# MCEE (Methylmalonyl-CoA epimerase, mitochondrial), Homo sapiens (entries 1 to 158 of 317)

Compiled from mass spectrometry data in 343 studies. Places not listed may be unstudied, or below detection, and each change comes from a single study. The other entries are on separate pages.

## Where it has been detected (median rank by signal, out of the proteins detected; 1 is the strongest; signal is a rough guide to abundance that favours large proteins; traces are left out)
* interventricular septum [#630 of 5400 (1 study)]
* exocrine pancreas [#770 of 5800 (2 studies, 140 to 1400)]
* motor cortex [#630 of 3000 (1 study)]
* occipital artery [#790 of 4200 (1 study)]
* primary hepatocytes [#940 of 4900 (3 studies, 860 to 960)]
* left ventricle [#990 of 4700 (4 studies, 630 to 2100)]
* VL-17A cells [#1200 of 6100 (1 study)]
* prostate cancer organoids [#1400 of 7100 (1 study)]
* temporal artery [#1100 of 4200 (1 study)]
* heart left ventricle [#1100 of 4300 (4 studies, 750 to 1600)]
* hepatocytes [#1100 of 3500 (7 studies, 640 to 1400)]
* myocardium [#980 of 2800 (1 study)]
* heart [#1200 of 4300 (2 studies, 1200 to 1300)]
* subcutaneous adipose tissue [#1200 of 3900 (3 studies, 1100 to 1900)]
* HepaRG cells [#890 of 2200 (2 studies, 770 to 1000)]
* left atrium [#1400 of 5300 (1 study)]
* pericytes (Homo sapiens with Severe acute respiratory syndrome coronavirus 2) [#1600 of 6500 (1 study)]
* right atrium [#1400 of 5200 (2 studies, 1200 to 1700)]
* jejunal enterocytes [#1600 of 6200 (1 study)]
* hepatocyte spheroids [#1100 of 3200 (3 studies, 850 to 1400)]
* pericytes (Homo sapiens with Human immunodeficiency virus 1 with Severe acute respiratory syndrome coronavirus 2) [#1600 of 6500 (1 study)]
* adrenal gland [#1700 of 6300 (3 studies, 630 to 1900)]
* liver [#1500 of 4700 (19 studies, middle half 1200 to 1800)]
* right ventricle myocardium [#1100 of 2600 (1 study)]
* type 1 skeletal muscle fibers [#980 of 1900 (1 study)]
* AMO-1 cells [#1400 of 3900 (2 studies, 1200 to 1700)]
* skeletal muscle [#1200 of 2800 (8 studies, middle half 1100 to 1900)]
* valve interstitial cells [#2100 of 7600 (1 study)]
* left atrial appendage [#1100 of 2200 (1 study)]
* pericytes [#2000 of 6500 (1 study)]
* muscle-tendon tissue [#1300 of 3000 (1 study)]
* mammary xenograft tumor (Homo sapiens with Mus musculus) [#2300 of 8100 (1 study)]
* pancreatic islets [#1800 of 4700 (3 studies, 1400 to 2300)]
* right atrial appendage [#1700 of 3900 (1 study)]
* bone marrow plasma cells [#1900 of 4900 (2 studies, 1400 to 2400)]
* induced hepatocytes [#2000 of 5900 (1 study)]
* soleus muscle [#1800 of 4700 (2 studies, 1300 to 2400)]
* pancreas [#2200 of 6300 (2 studies, 2100 to 2200)]
* cultured adipocytes [#2100 of 6000 (1 study)]
* skin tumor [#2300 of 6500 (1 study)]
* jejunal mucosa [#2300 of 6400 (1 study)]
* kidney tubules [#2000 of 5000 (1 study)]
* ovarian tumor [#2700 of 8900 (1 study)]
* left ventricle myocardium [#1500 of 2700 (1 study)]
* skin fibroblasts [#2500 of 7300 (2 studies, 1400 to 3600)]
* kidney tubulointerstitium [#2400 of 6800 (1 study)]
* liver spheroids [#2300 of 5900 (1 study)]
* articular chondrocytes [#2500 of 7200 (1 study)]
* HepG2 cells [#2500 of 7200 (15 studies, middle half 2200 to 3200)]
* skeletal muscle fibers [#1700 of 3200 (1 study)]
* visceral adipose tissue [#1500 of 2500 (1 study)]
* iPSC-derived macrophages [#3000 of 9100 (1 study)]
* breast tumor [#2400 of 5700 (2 studies, 940 to 3900)]
* dermal microvascular endothelial cells [#2600 of 6500 (1 study)]
* kidney cortex [#2200 of 4600 (2 studies, 1900 to 2500)]
* lung tumor [#2700 of 6600 (3 studies, 2400 to 3200)]
* kidney [#1800 of 3000 (5 studies, 920 to 2200)]
* frontal cortex [#2200 of 4100 (3 studies, 1100 to 3500)]
* sensorimotor cortex [#1900 of 3200 (1 study)]
* cerebellum [#2000 of 3300 (3 studies, 2000 to 2300)]
* pelvis bone marrow [#2600 of 5500 (1 study)]
* fibroblasts (Homo sapiens with Human betaherpesvirus 5) [#2900 of 6900 (1 study)]
* RPMI-8226 cells [#2800 of 6200 (2 studies, 2400 to 3200)]
* colorectal adenoma [#2800 of 6300 (2 studies, 2700 to 3000)]
* 22Rv1 cells [#3000 of 7000 (2 studies, 2700 to 3300)]
* cerebral organoids [#3200 of 7800 (1 study)]
* MM.1S cells [#2600 of 5400 (7 studies, 1900 to 4700)]
* exocrine pancreas parenchyma [#2800 of 5900 (1 study)]
* brown adipocytes [#2000 of 3100 (1 study)]
* brain [#2700 of 5500 (2 studies, 2300 to 3200)]
* mobilized peripheral blood CD34+ cells [#3400 of 8300 (1 study)]
* LNCaP cells [#3300 of 7700 (2 studies, 2600 to 4000)]
* MCF-7 cells [#3300 of 7600 (8 studies, middle half 3000 to 4700)]
* Huh7 cells (Homo sapiens with SARS coronavirus) [#3100 of 6500 (1 study)]
* peripheral blood leukocytes [#2400 of 4100 (1 study)]
* HEL cells [#2800 of 5500 (1 study)]
* middle temporal gyrus [#2200 of 3200 (1 study)]
* MCF7 and T47D cells [#3300 of 7400 (1 study)]
* high-grade glioma [#2600 of 4600 (1 study)]
* lung [#3700 of 8800 (3 studies, 3200 to 5200)]
* colon [#2700 of 4800 (3 studies, 2400 to 2900)]
* choroid plexus organoids [#3100 of 6300 (1 study)]
* synovial membrane [#3300 of 7000 (1 study)]
* cancer-associated fibroblasts [#3200 of 6400 (1 study)]
* leukemic stem/progenitor cells [#3500 of 7800 (1 study)]
* colon goblet cells [#3300 of 6800 (1 study)]
* BE(2)-C cells [#3400 of 7400 (1 study)]
* HFFF-TERT fibroblasts (Homo sapiens with Human betaherpesvirus 5) [#3400 of 7000 (2 studies, 3200 to 3500)]
* proximal tubular epithelial cells [#3200 of 6400 (1 study)]
* craniopharyngioma [#2400 of 3600 (1 study)]
* neutrophils [#2900 of 5000 (1 study)]
* diffuse intrinsic pontine glioma cells [#2500 of 3800 (1 study)]
* hippocampus [#2600 of 4100 (1 study)]
* fibroblasts [#3100 of 5700 (2 studies, 2900 to 3200)]
* iPSC-derived astrocytes [#3200 of 6000 (2 studies, 2800 to 3500)]
* renal proximal tubular epithelial cells [#3600 of 7500 (1 study)]
* Caco-2 cells [#2900 of 5000 (2 studies, 1500 to 4300)]
* iPSC-derived cardiomyocytes [#3300 of 6500 (3 studies, 2000 to 5100)]
* thyroid gland [#2600 of 4000 (1 study)]
* renal proximal tubular epithelial cells (Homo sapiens with BK polyomavirus) [#3600 of 7500 (1 study)]
* transplanted colon organoids [#3400 of 6700 (1 study)]
* Huh7 cells (Homo sapiens with MERS coronavirus) [#3400 of 6900 (1 study)]
* cardiac organoids [#3000 of 5200 (2 studies, 2600 to 3400)]
* CD4+CCR6+ T cells [#2900 of 5000 (1 study)]
* pancreatic tumor [#3800 of 8200 (2 studies, 3400 to 4200)]
* colorectal tumor [#3800 of 8000 (2 studies, 3300 to 4300)]
* HepAD38 cells [#2800 of 4400 (1 study)]
* urinary bladder [#2900 of 4600 (1 study)]
* mesangial cells [#3500 of 6800 (1 study)]
* skin organoid epidermis [#3600 of 7100 (1 study)]
* bile duct [#2900 of 4600 (1 study)]
* cerebral cortex [#3200 of 5600 (3 studies, 2400 to 3600)]
* skin [#3200 of 5400 (1 study)]
* blood platelets [#2800 of 4100 (1 study)]
* naive T cells [#3200 of 5400 (1 study)]
* peripheral blood mononuclear cells [#3400 of 6300 (3 studies, 2200 to 3600)]
* memory T cells [#3300 of 5500 (1 study)]
* T2 cells [#3000 of 4700 (1 study)]
* U-87 MG cells [#3900 of 7900 (2 studies, 3800 to 4000)]
* pancreatic neuroendocrine neoplasm [#3700 of 7000 (1 study)]
* breast [#3800 of 7300 (1 study)]
* VCaP cells [#3500 of 6300 (2 studies, 2800 to 4200)]
* Huh7 cells [#3900 of 7900 (6 studies, 1400 to 7200)]
* Panc 10.05 cells [#3300 of 5500 (1 study)]
* dermal fibroblasts [#3800 of 7200 (2 studies)]
* Kasumi-1 cells [#2900 of 4200 (1 study)]
* NCI-H2030 cells [#3500 of 6200 (1 study)]
* DKFZ-BT66 cells [#3400 of 5700 (1 study)]
* T-ALL cells [#3900 of 7500 (1 study)]
* prefrontal cortex [#4200 of 8500 (1 study)]
* intestinal organoid monolayers (Homo sapiens with microbial community) [#3600 of 6300 (1 study)]
* H441 cells [#4000 of 7700 (2 studies, 3300 to 4700)]
* CD4+ T cells [#4000 of 7700 (1 study)]
* synovial fibroblasts [#3600 of 6000 (1 study)]
* DAOY cells [#3900 of 7000 (1 study)]
* Huh7 cells (Homo sapiens with Severe acute respiratory syndrome coronavirus 2) [#4100 of 7600 (1 study)]
* Ramos cells [#3800 of 6700 (2 studies, 3500 to 4100)]
* TEX cells [#3800 of 6800 (1 study)]
* cancer cell lines [#3900 of 6900 (2 studies, 3800 to 4000)]
* PEO1 cells [#3700 of 6300 (1 study)]
* monocyte-derived macrophages [#3700 of 6300 (2 studies, 3600 to 3900)]
* liver metastasis [#4000 of 7000 (1 study)]
* esophagus [#3700 of 5900 (2 studies, 3300 to 4100)]
* Hep3B2.1-7 cells [#3900 of 6600 (1 study)]
* MCF10A cells [#4100 of 7200 (3 studies, 3900 to 6100)]
* urothelial cells (Homo sapiens with BK polyomavirus) [#4200 of 7500 (1 study)]
* Ewing sarcoma cells [#4100 of 7300 (1 study)]
* lymphoma cell lines [#4600 of 9100 (1 study)]
* blood outgrowth endothelial cells [#4400 of 8300 (1 study)]
* A549 cells [#4300 of 7900 (7 studies, 2200 to 5500)]
* substantia nigra [#3500 of 5200 (1 study)]
* SUM159PT cells [#4000 of 6800 (2 studies, 3500 to 4600)]
* AML cells [#3800 of 6000 (1 study)]
* MV4-11 cells [#4100 of 7000 (2 studies, 3900 to 4300)]
* U937 cells [#3900 of 6400 (3 studies, 2400 to 4200)]
* mesenchymal stem cells [#3900 of 6300 (1 study)]
* LNCaP AI cells [#4100 of 6700 (1 study)]
* SW620 cells [#4400 of 7900 (1 study)]